## Slc20a2 – Sodium-dependent phosphate transporter 2, Rattus norvegicus [Q63488]

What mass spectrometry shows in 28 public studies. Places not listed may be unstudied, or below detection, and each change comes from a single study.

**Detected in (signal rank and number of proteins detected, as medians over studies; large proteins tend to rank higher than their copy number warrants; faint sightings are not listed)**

  cochlea | rank 230 of 2000 (1 study)
  cerebellum molecular layer | rank 630 of 5100 (1 study)
  cerebellar white matter | rank 680 of 4900 (1 study)
  trigeminal ganglion | rank 1700 of 4800 (1 study)
  lateral septum | rank 1700 of 3800 (1 study)
  hippocampus | rank 2900 of 8000 (3 studies, 1900 to 3200)
  left ventricle | rank 2400 of 5400 (1 study)
  medial amygdala | rank 2300 of 4500 (1 study)
  right ventricle | rank 2500 of 5300 (1 study)
  spinal cord | rank 2700 of 6200 (3 studies, 1300 to 3900)
  heart | rank 2800 of 6400 (3 studies, 2700 to 3000)
  cardiomyocytes | rank 2300 of 4000 (3 studies, 910 to 2300)
  medial prefrontal cortex | rank 2400 of 4500 (1 study)
  atrial cardiomyocytes | rank 2400 of 4400 (1 study)
  frontal cortex | rank 3000 of 6700 (1 study)
  heart left ventricle | rank 2300 of 3400 (1 study)
  right atrium | rank 3000 of 5700 (1 study)
  left atrium | rank 3100 of 5600 (1 study)
  bone marrow mesenchymal stromal cells | rank 3600 of 7300 (1 study)
  neurointermediate lobe of pituitary | rank 4500 of 7400 (2 studies, 4000 to 5000)

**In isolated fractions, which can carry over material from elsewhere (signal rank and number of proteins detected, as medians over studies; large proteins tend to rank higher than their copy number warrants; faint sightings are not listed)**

  brain, synaptic vesicles | rank 840 of 3200 (1 study)
  L6 myoblasts, membranes | rank 1800 of 6200 (1 study)

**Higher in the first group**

  7-day myotubes vs undifferentiated myoblasts, in membrane-enriched fraction of rat L6 myoblast cell line differentiated into myotubes: 1.4-fold (n=3)

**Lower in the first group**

  Tbx18 transduction vs GFP transduction, in neonatal rat ventricular myocytes in culture: 1.6-fold (n=5)

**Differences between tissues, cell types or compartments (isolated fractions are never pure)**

  left atrium vs left ventricle, in heart tissue of rats: 1.7-fold lower (n=3)

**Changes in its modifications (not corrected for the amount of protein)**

  S316 phosphorylation (Q63488): hyperosmotic stress vs untreated, in differentiated rat L6 myotubes: 2.7-fold higher (n=3)
  S385 phosphorylation (Q63488): hyperosmotic stress vs untreated, in differentiated rat L6 myotubes: 3.8-fold higher (n=3)